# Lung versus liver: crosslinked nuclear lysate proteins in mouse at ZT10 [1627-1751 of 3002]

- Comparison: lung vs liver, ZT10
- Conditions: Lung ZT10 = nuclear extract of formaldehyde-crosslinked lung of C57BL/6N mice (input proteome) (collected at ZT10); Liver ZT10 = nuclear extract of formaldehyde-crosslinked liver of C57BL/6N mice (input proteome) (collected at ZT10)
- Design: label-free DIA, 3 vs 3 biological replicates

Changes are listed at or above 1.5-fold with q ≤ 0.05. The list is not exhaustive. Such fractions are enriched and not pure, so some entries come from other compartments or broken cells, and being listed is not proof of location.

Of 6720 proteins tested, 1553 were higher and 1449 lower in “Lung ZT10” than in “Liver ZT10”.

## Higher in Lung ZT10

| Symbol | Description | Fold change | Consistent replicates |
| --- | --- | --- | --- |
| Wars1 | Tryptophan--tRNA ligase, cytoplasmic | 4.7-fold | 3/3 |
| Tmcc3 | Transmembrane and coiled-coil domain protein 3 | 4.7-fold | 3/3 |
| Dnajc5 | DnaJ homolog subfamily C member 5 | 4.7-fold | 3/3 |
| Ywhah | 14-3-3 protein eta | 4.7-fold | 3/3 |
| Rhob | Rho-related GTP-binding protein RhoB | 4.7-fold | 3/3 |
| Nucb2 | Nucleobindin-2 | 4.7-fold | 3/3 |
| Prkcd | Protein kinase C delta type | 4.7-fold | 3/3 |
| Serpinb1a | Leukocyte elastase inhibitor A | 4.6-fold | 3/3 |
| Actb | Actin, cytoplasmic 1 | 4.6-fold | 3/3 |
| Kif2a | Kinesin-like protein KIF2A | 4.6-fold | 3/3 |
| Cep170 | Centrosomal protein of 170 kDa | 4.6-fold | 3/3 |
| Dctn5 | Dynactin subunit 5 | 4.6-fold | 3/3 |
| Arhgdib | Rho GDP-dissociation inhibitor 2 | 4.6-fold | 3/3 |
| Tacc1 | Transforming acidic coiled-coil-containing protein 1 | 4.6-fold | 3/3 |
| Clic4 | Chloride intracellular channel protein 4 | 4.5-fold | 3/3 |
| Lyn | Tyrosine-protein kinase Lyn | 4.5-fold | 3/3 |
| Fermt2 | Fermitin family homolog 2 | 4.5-fold | 3/3 |
| Ccl21a | C-C motif chemokine 21a | 4.5-fold | 3/3 |
| Tpm3 | Tropomyosin alpha-3 chain | 4.5-fold | 3/3 |
| Rbm3 | RNA-binding protein 3 | 4.5-fold | 3/3 |
| Ptprj | Receptor-type tyrosine-protein phosphatase eta | 4.5-fold | 3/3 |
| Rap1a | Ras-related protein Rap-1A | 4.5-fold | 3/3 |
| Hmgn2 | Non-histone chromosomal protein HMG-17 | 4.5-fold | 3/3 |
| Clic1 | Chloride intracellular channel protein 1 | 4.5-fold | 3/3 |
| Pan3 | PAN2-PAN3 deadenylation complex subunit Pan3 | 4.5-fold | 3/3 |
| Ttc7b | Tetratricopeptide repeat protein 7B | 4.5-fold | 3/3 |
| Ncald | Neurocalcin-delta | 4.5-fold | 3/3 |
| Ldb3 | LIM domain-binding protein 3 | 4.5-fold | 3/3 |
| Sp110 | Sp110 nuclear body protein | 4.5-fold | 3/3 |
| Adam10 | Disintegrin and metalloproteinase domain-containing protein 10 | 4.4-fold | 3/3 |
| Rab31 | Ras-related protein Rab-31 | 4.4-fold | 3/3 |
| Septin6 | Septin-6 | 4.4-fold | 3/3 |
| Coro2b | Coronin-2B | 4.4-fold | 3/3 |
| Tmem87a | Transmembrane protein 87A | 4.4-fold | 3/3 |
| Eng | Endoglin | 4.4-fold | 3/3 |
| Gnb2 | Guanine nucleotide-binding protein G(I)/G(S)/G(T) subunit beta-2 | 4.4-fold | 3/3 |
| Ptk2 | Focal adhesion kinase 1 | 4.4-fold | 3/3 |
| Tmod3 | Tropomodulin-3 | 4.4-fold | 3/3 |
| Sh3bgrl2 | SH3 domain-binding glutamic acid-rich-like protein 2 | 4.4-fold | 3/3 |
| H1-5 | Histone H1.5 | 4.4-fold | 3/3 |
| Map3k3 | Mitogen-activated protein kinase kinase kinase 3 | 4.4-fold | 3/3 |
| Map7d1 | MAP7 domain-containing protein 1 | 4.4-fold | 3/3 |
| Septin7 | Septin-7 | 4.4-fold | 3/3 |
| Tanc1 | Protein TANC1 | 4.4-fold | 3/3 |
| Hspa2 | Heat shock-related 70 kDa protein 2 | 4.4-fold | 3/3 |
| Frmd8 | FERM domain-containing protein 8 | 4.4-fold | 3/3 |
| Cryab | Alpha-crystallin B chain | 4.3-fold | 3/3 |
| Nos3 | Nitric oxide synthase 3 | 4.3-fold | 3/3 |
| Pgm2l1 | Glucose 1,6-bisphosphate synthase | 4.3-fold | 3/3 |
| Cyb5r1 | NADH-cytochrome b5 reductase 1 | 4.3-fold | 3/3 |
| Tinagl1 | Tubulointerstitial nephritis antigen-like | 4.3-fold | 3/3 |
| Camk2g | Calcium/calmodulin-dependent protein kinase type II subunit gamma | 4.3-fold | 3/3 |
| Dock7 | Dedicator of cytokinesis protein 7 | 4.3-fold | 3/3 |
| Hsbp1 | Heat shock factor-binding protein 1 | 4.3-fold | 3/3 |
| Git2 | ARF GTPase-activating protein GIT2 | 4.3-fold | 3/3 |
| Plec | Plectin | 4.3-fold | 3/3 |
| Syk | Tyrosine-protein kinase SYK | 4.3-fold | 3/3 |
| Arhgef7 | Rho guanine nucleotide exchange factor 7 | 4.3-fold | 3/3 |
| Reep5 | Receptor expression-enhancing protein 5 | 4.3-fold | 3/3 |
| Lrch4 | Leucine-rich repeat and calponin homology domain-containing protein 4 | 4.3-fold | 3/3 |
| Myl4 | Myosin light chain 4 | 4.3-fold | 3/3 |
| Lgals1 | Galectin-1 | 4.3-fold | 3/3 |
| Yes1 | Tyrosine-protein kinase Yes | 4.3-fold | 3/3 |

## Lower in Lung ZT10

| Gene name | Description | Fold change | Consistent replicates |
| --- | --- | --- | --- |
| Pcca | Propionyl-CoA carboxylase alpha chain, mitochondrial | 4.4-fold | 3/3 |
| Gfer | FAD-linked sulfhydryl oxidase ALR | 4.4-fold | 3/3 |
| Mia3 | Transport and Golgi organization protein 1 homolog | 4.4-fold | 3/3 |
| Cox5b | Cytochrome c oxidase subunit 5B, mitochondrial | 4.4-fold | 3/3 |
| Mtg1 | Mitochondrial ribosome-associated GTPase 1 | 4.3-fold | 2/2 |
| Nanp | N-acylneuraminate-9-phosphatase | 4.3-fold | 3/3 |
| Sdhaf2 | Succinate dehydrogenase assembly factor 2, mitochondrial | 4.3-fold | 3/3 |
| Aifm1 | Apoptosis-inducing factor 1, mitochondrial | 4.3-fold | 3/3 |
| Ttc38 | Tetratricopeptide repeat protein 38 | 4.3-fold | 3/3 |
| Coa7 | Cytochrome c oxidase assembly factor 7 | 4.3-fold | 3/3 |
| Dap3 | Small ribosomal subunit protein mS29 | 4.3-fold | 3/3 |
| Aars2 | Alanine--tRNA ligase, mitochondrial | 4.3-fold | 3/3 |
| Lsp1 | Lymphocyte-specific protein 1 | 4.3-fold | 3/3 |
| Ivd | Isovaleryl-CoA dehydrogenase, mitochondrial | 4.3-fold | 3/3 |
| Mrpl15 | Large ribosomal subunit protein uL15m | 4.3-fold | 3/3 |
| Hadha | Trifunctional enzyme subunit alpha, mitochondrial | 4.3-fold | 3/3 |
| Chchd2 | Coiled-coil-helix-coiled-coil-helix domain-containing protein 2 | 4.3-fold | 3/3 |
| Mrps26 | Small ribosomal subunit protein mS26 | 4.2-fold | 3/3 |
| Sdhd | Succinate dehydrogenase [ubiquinone] cytochrome b small subunit, mitochondrial | 4.2-fold | 3/3 |
| Mrpl39 | Large ribosomal subunit protein mL39 | 4.2-fold | 3/3 |
| Slirp | SRA stem-loop-interacting RNA-binding protein, mitochondrial | 4.2-fold | 3/3 |
| Ociad1 | OCIA domain-containing protein 1 | 4.2-fold | 3/3 |
| Gtpbp8 | GTP-binding protein 8 | 4.2-fold | 3/3 |
| Oxnad1 | Oxidoreductase NAD-binding domain-containing protein 1 | 4.2-fold | 3/3 |
| Pdcd2 | Programmed cell death protein 2 | 4.2-fold | 3/3 |
| Coq5 | 2-methoxy-6-polyprenyl-1,4-benzoquinol methylase, mitochondrial | 4.2-fold | 3/3 |
| Aldh3a2 | Aldehyde dehydrogenase family 3 member A2 | 4.2-fold | 3/3 |
| Sec24d | Sec24 related gene family, member D (S. cerevisiae) | 4.2-fold | 3/3 |
| Tufm | Elongation factor Tu, mitochondrial | 4.2-fold | 3/3 |
| Csad | Cysteine sulfinic acid decarboxylase | 4.2-fold | 3/3 |
| Dhdh | Trans-1,2-dihydrobenzene-1,2-diol dehydrogenase | 4.2-fold | 3/3 |
| Cebpz | CCAAT/enhancer-binding protein zeta | 4.2-fold | 3/3 |
| Echdc2 | Enoyl-CoA hydratase domain-containing protein 2, mitochondrial | 4.2-fold | 3/3 |
| Cbr1 | Carbonyl reductase [NADPH] 1 | 4.2-fold | 3/3 |
| Mtx1 | Metaxin-1 | 4.1-fold | 3/3 |
| Vkorc1 | Vitamin K epoxide reductase complex subunit 1 | 4.1-fold | 3/3 |
| Dnajb12 | DnaJ homolog subfamily B member 12 | 4.1-fold | 3/3 |
| Fn3k | Fructosamine-3-kinase | 4.1-fold | 3/3 |
| Glrx5 | Glutaredoxin-related protein 5, mitochondrial | 4.1-fold | 3/3 |
| Pnpt1 | Polyribonucleotide nucleotidyltransferase 1, mitochondrial | 4.1-fold | 3/3 |
| Mrps33 | Small ribosomal subunit protein mS33 | 4.1-fold | 2/2 |
| Nsdhl | Sterol-4-alpha-carboxylate 3-dehydrogenase, decarboxylating | 4.1-fold | 3/3 |
| Chchd1 | Small ribosomal subunit protein mS37 | 4.1-fold | 3/3 |
| Mia2 | Melanoma inhibitory activity protein 2 | 4-fold | 3/3 |
| Lgmn | Legumain | 4-fold | 3/3 |
| Myh3 | Myosin-3 | 4-fold | 3/3 |
| Phka2 | Phosphorylase b kinase regulatory subunit alpha, liver isoform | 4-fold | 3/3 |
| Pon1 | Serum paraoxonase/arylesterase 1 | 4-fold | 3/3 |
| Mrpl50 | Large ribosomal subunit protein mL50 | 4-fold | 3/3 |
| Sfxn1 | Sideroflexin-1 | 4-fold | 3/3 |
| Uqcr10 | Cytochrome b-c1 complex subunit 9 | 4-fold | 3/3 |
| Mtco1 | Cytochrome c oxidase subunit 1 | 4-fold | 3/3 |
| Mrpl9 | Large ribosomal subunit protein bL9m | 4-fold | 3/3 |
| Rpl22 | Large ribosomal subunit protein eL22 | 4-fold | 3/3 |
| Mdh1 | Malate dehydrogenase, cytoplasmic | 4-fold | 3/3 |
| Mrps28 | Small ribosomal subunit protein bS1m | 4-fold | 3/3 |
| Mcat | Malonyl-CoA-acyl carrier protein transacylase, mitochondrial | 4-fold | 3/3 |
| Mif | Macrophage migration inhibitory factor | 4-fold | 3/3 |
| Rpl10 | Large ribosomal subunit protein uL16 | 4-fold | 3/3 |
| Gramd2b | GRAM domain-containing protein 2B | 3.9-fold | 2/2 |
| Mrps7 | Small ribosomal subunit protein uS7m | 3.9-fold | 3/3 |
| Nadk | NAD kinase | 3.9-fold | 3/3 |